**OsJ_20044 phosphopyruvate hydratase, Oryza sativa [B9FRD6]**

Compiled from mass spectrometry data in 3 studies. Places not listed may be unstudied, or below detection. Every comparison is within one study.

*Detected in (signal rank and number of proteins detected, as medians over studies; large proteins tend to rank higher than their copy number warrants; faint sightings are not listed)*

- leaf; no. 1400 of 7800 (3 studies, 1100 to 2100)
- seed; no. 2500 of 6000 (1 study)

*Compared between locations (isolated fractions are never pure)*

- Oryza sativa; seed vs leaf: 2.9-fold lower (n=3)